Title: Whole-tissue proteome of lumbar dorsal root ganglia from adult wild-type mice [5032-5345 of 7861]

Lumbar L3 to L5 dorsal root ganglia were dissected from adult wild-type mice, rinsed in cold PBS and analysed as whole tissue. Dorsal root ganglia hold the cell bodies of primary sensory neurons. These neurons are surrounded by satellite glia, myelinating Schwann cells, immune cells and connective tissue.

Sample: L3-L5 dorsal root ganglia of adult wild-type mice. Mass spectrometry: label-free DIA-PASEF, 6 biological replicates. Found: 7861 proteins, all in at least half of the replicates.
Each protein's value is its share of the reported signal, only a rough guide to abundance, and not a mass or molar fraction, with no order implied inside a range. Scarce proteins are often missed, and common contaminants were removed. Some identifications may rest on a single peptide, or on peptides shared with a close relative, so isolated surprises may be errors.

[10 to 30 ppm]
  Aaas [P58742]
  Abcb11 [Q9QY30]
  Ace [P09470]
  Ada [P03958]
  Adarb1 [Q91ZS8]
  Aftph [Q80WT5]
  Ago3 [Q8CJF9]
  Aldh1b1 [Q9CZS1]
  Alg1 [Q921Q3]
  Amer2 [Q8CCJ4]
  Amz2 [Q400C8]
  Anapc1 [P53995]
  Ankrd13a [Q80UP5]
  Apbb1 [Q9QXJ1]
  Arhgap19 [Q8BRH3]
  Arhgap24 [Q8C4V1]
  Arid1a [A2BH40]
  Arl6ip6 [Q8BH07]
  Atrnl1 [Q6A051]
  Bbln [P58686]
  Bbs2 [Q9CWF6]
  Bcar3 [Q9QZK2]
  Bcl7b/Bcl7c [Q921K9]
  Bcr [Q6PAJ1]
  Bdh2 [Q8JZV9]
  Bfar [Q8R079]
  Bloc1s1 [O55102]
  Bmpr2 [O35607]
  Braf [P28028]
  Bsdc1 [Q80Y55]
  C9 [P06683]
  Ca14 [Q9WVT6]
  Cabp1 [Q9JLK7]
  Camp [P51437]
  Carmil3 [Q3UFQ8]
  Carns1 [Q6ZPS2]
  Casp6 [O08738]
  Casp9 [Q8C3Q9]
  Ccdc186 [Q8C9S4]
  Cd74 [P04441]
  Cd99l2 [Q8BIF0]
  Cdc42se2 [Q8BGH7]
  Cdh24 [Q6PFX6]
  Chadl [E9Q7T7]
  Champ1 [Q8K327]
  Chga [P26339]
  Clcc1 [Q99LI2]
  Clec16a [Q80U30]
  Cnih4 [Q9CX13]
  Cnksr2 [Q80YA9]
  Cnnm2 [Q3TWN3]
  Cnnm4 [Q69ZF7]
  Cnot11 [Q9CWN7]
  Col2a1 [P28481]
  Cpeb3 [Q7TN99]
  Cpne8 [Q9DC53]
  Creld2 [Q9CYA0]
  Crnkl1 [P63154]
  Csf2rb/Csf2rb2 [P26955]
  Ctu2 [Q3U308]
  Cyb5r2 [Q3KNK3]
  Cystm1 [Q8K353]
  Cyth2 [P63034]
  Cyth3 [O08967]
  Dcaf11 [Q91VU6]
  Ddx24 [Q9ESV0]
  Ddx56 [Q9D0R4]
  Depdc5 [P61460]
  Diaph2 [O70566]
  Dlgap4 [B1AZP2]
  Dmac1 [Q9CQ00]
  Dnajc21 [E9Q8D0]
  Dock10 [Q8BZN6]
  Dse [Q8BLI4]
  Dvl3 [Q61062]
  Dync2h1 [Q45VK7]
  EEF1AKNMT
  Egfl8 [Q6GUQ1]
  Elp5 [Q99L85]
  Eml3 [Q8VC03]
  Eps8 [Q08509]
  Eral1 [Q9CZU4]
  Erbb3 [Q61526]
  Ercc3 [P49135]
  Exd2 [Q8VEG4]
  Exosc4 [Q921I9]
  Exosc5 [Q9CRA8]
  Exosc7 [Q9D0M0]
  F10 [O88947]
  Fam136a [Q9CR98]
  Fbxl15 [Q91W61]
  Fbxl20 [Q9CZV8]
  Fbxl4 [Q8BH70]
  Fbxo42 [Q6PDJ6]
  Fcf1 [Q9CTH6]
  Fermt3 [Q8K1B8]
  Fgfr1op2 [Q9CRA9]
  Fgl2 [P12804]
  Fn3k [Q9ER35]
  Foxred1 [Q3TQB2]
  Fundc1 [Q9DB70]
  Fut11 [Q8BHC9]
  Galnt5 [Q8C102]
  Ganc [Q8BVW0]
  Gatad2b [Q8VHR5]
  Gdpgp1 [Q3TLS3]
  Glrx2 [Q923X4]
  Gnl2 [Q99LH1]
  Gpt [Q8QZR5]
  Gpx8 [Q9D7B7]
  Gramd1a/Gramd1b [Q8VEF1]
  Gsdmd [Q9D8T2]
  Gtf2f1 [Q3THK3]
  Gtf3c2 [Q8BL74]
  Hace1 [Q3U0D9]
  Hax1 [O35387]
  Hikeshi [Q9DD02]
  Hmgcr [Q01237]
  Hmox1 [P14901]
  Hyls1 [Q9CXX0]
  Icam2 [P35330]
  Icmt [Q9EQK7]
  Idua [P48441]
  Iffo1 [Q8BXL9]
  Ifi204 [P0DOV2]
  Ifi35 [Q9D8C4]
  Ift122 [Q6NWV3]
  Ift140 [E9PY46]
  Inpp5j [P59644]
  IntS13 [Q8QZV7]
  Ipo11 [Q8K2V6]
  Irf3 [P70671]
  Isl2 [Q9CXV0]
  Itga5 [P11688]
  Khk [P97328]
  Lbh [Q9CX60]
  Lmbrd2 [Q8C561]
  Lrp2 [A2ARV4]
  Lrrc40 [Q9CRC8]
  Lrrc4b [P0C192]
  Lyn [P25911]
  Lyplal1 [Q3UFF7]
  Lyz2 [P08905]
  Map3k20 [Q9ESL4]
  Mapk14 [P47811]
  Mapkap1 [Q8BKH7]
  Mapkapk2 [P49138]
  Mcur1 [Q9CXD6]
  Mef2a [Q60929]
  Mfsd5 [Q921Y4]
  Mfsd6 [Q8CBH5]
  Micu2 [Q8CD10]
  Mipep [A6H611]
  Mmd2 [Q8R189]
  Mmrn2 [A6H6E2]
  Mndal [D0QMC3]
  Mpzl1 [Q3TEW6]
  Mrpl14 [Q9D1I6]
  Mrpl53 [Q9D1H8]
  Mrpl55 [Q9CZ83]
  Mrps24 [Q9CQV5]
  Mtfp1 [Q9CRB8]
  Mtif3 [Q9CZD5]
  Mtpap [Q9D0D3]
  Myo9a [Q8C170]
  Myorg [Q69ZQ1]
  Nap1l5 [Q9JJF0]
  Ncbp2 [Q9CQ49]
  Nde1/Ndel1 [Q9CZA6]
  Ndfip1 [Q8R0W6]
  Nlgn3 [Q8BYM5]
  Noa1 [Q9JJG9]
  Nop2 [Q922K7]
  Npc1l1 [Q6T3U4]
  Nr3c1 [P06537]
  Nrip2 [Q9JHR9]
  Nrp2 [O35375]
  Nt5m [Q8VCE6]
  Nup188 [Q6ZQH8]
  Nup37 [Q9CWU9]
  Nup43 [P59235]
  Oasl1 [Q8VI94]
  Ophn1 [Q99J31]
  Pak4 [Q8BTW9]
  Palm2
  Pam [P97467]
  Paqr6 [Q6TCG5]
  Parl [Q5XJY4]
  Patj [Q63ZW7]
  Patl1 [Q3TC46]
  Pcsk2 [P21661]
  Pdcd2 [P46718]
  Pde11a [P0C1Q2]
  Pde1a [Q61481]
  Pdgfrb [P05622]
  Pf4 [Q9Z126]
  Pfkfb4 [Q6DTY7]
  Pgap4 [Q91YV9]
  Phf14 [Q9D4H9]
  Phyh [O35386]
  Pick1 [Q62083]
  Pja1 [O55176]
  Pkd2 [O35245]
  Plcd3 [Q8K2J0]
  Plekhf1 [Q3TB82]
  Plekhm2 [Q80TQ5]
  Plxnb3 [Q9QY40]
  Polr3b [P59470]
  Ppp1r37 [Q8BKR5]
  Ppp3cc [P48455]
  Ppp4r2 [Q0VGB7]
  Pptc7 [Q6NVE9]
  Prkaa2 [Q8BRK8]
  Prkdc [P97313]
  Prpf38a [Q4FK66]
  Prpf39 [Q8K2Z2]
  Psen1 [P49769]
  Psmg2 [Q9EST4]
  Ptp4a2 [O70274]
  Pus1 [Q9WU56]
  Ranbp6 [Q8BIV3]
  Raver1 [Q9CW46]
  Rbbp5 [Q8BX09]
  Rbm26 [Q6NZN0]
  Rcor3 [Q6PGA0]
  Retreg2 [Q6NS82]
  Retreg3 [Q9CQV4]
  Rft1 [Q8C3B8]
  Rgs7bp [Q8BQP9]
  Rhbdf2 [Q80WQ6]
  Rhobtb3 [Q9CTN4]
  Rictor [Q6QI06]
  Riok3 [Q9DBU3]
  Rmc1 [Q8VC42]
  Rmdn2 [Q8BSE0]
  Rmnd5a [Q80YQ8]
  Rnf121 [Q8R1Z9]
  Rnf13 [O54965]
  Rnf157 [Q3TEL6]
  Rnf2 [Q9CQJ4]
  Rnf25 [Q9QZR0]
  Rpp30 [O88796]
  Rpp40 [Q8R1F9]
  Rragb [Q6NTA4]
  Rtf1 [A2AQ19]
  Rwdd4 [Q9CPR1]
  Safb2 [Q80YR5]
  Sc5d [O88822]
  Scara3 [Q8C850]
  Selenop [P70274]
  Sema3b [Q62177]
  Sepsecs [Q6P6M7]
  Sgsm1 [Q8BPQ7]
  Slc25a23 [Q6GQS1]
  Slc2a3 [P32037]
  Slc2a6 [Q3UDF0]
  Slc35e1 [Q8CD26]
  Slc6a17 [Q8BJI1]
  Smad4 [P97471]
  Smpd2 [O70572]
  Smpdl3a [P70158]
  Smyd3 [Q9CWR2]
  Snph [Q80U23]
  Snrnp27 [Q8K194]
  Spast [Q9QYY8]
  Spats2l [Q91WJ7]
  Spon1 [Q8VCC9]
  Ssh3 [Q8K330]
  Ssx2ip [Q8VC66]
  Stk10 [O55098]
  Stn1 [Q8K2X3]
  Ston2 [Q8BZ60]
  Sugp2 [Q8CH09]
  Svil [Q8K4L3]
  Syne3 [Q4FZC9]
  Synrg [Q5SV85]
  Tbpl1 [P62340]
  Tdrp [Q8C5P7]
  Tfb1m [Q8JZM0]
  Tfcp2 [Q9ERA0]
  Tfip11 [Q9ERA6]
  Thg1l [Q9CY52]
  Thtpa [Q8JZL3]
  Tk2 [Q9R088]
  Tmco3 [Q8BH01]
  Tmem144 [Q8VEH0]
  Tmem209 [Q8BRG8]
  Tmem63a [Q91YT8]
  Tor1aip2
  Traf3 [Q60803]
  Trmt1 [Q3TX08]
  Tspan31 [Q9CQ88]
  Tspan9 [Q8BJU2]
  Tsr1 [Q5SWD9]
  Ttc19 [Q8CC21]
  Ttc39c [Q8VE09]
  Tubgcp5 [Q8BKN5]
  Ube2g1 [P62254]
  Ube2j2 [Q6P073]
  Uqcr11 [Q9CPX8]
  Usp12/Usp46 [Q9D9M2]
  Usp16 [Q99LG0]
  Usp20 [Q8C6M1]
  Utp18 [Q5SSI6]
  Utp20 [Q5XG71]
  Vti1a [O89116]
  Wdr12 [Q9JJA4]
  Wipf2 [Q6PEV3]
  Wwp1 [Q8BZZ3]
  Yif1b [Q9CX30]
  Ypel5 [P62700]
  Ythdc1 [E9Q5K9]
  Zc3h14 [Q8BJ05]
  Zfand5 [O88878]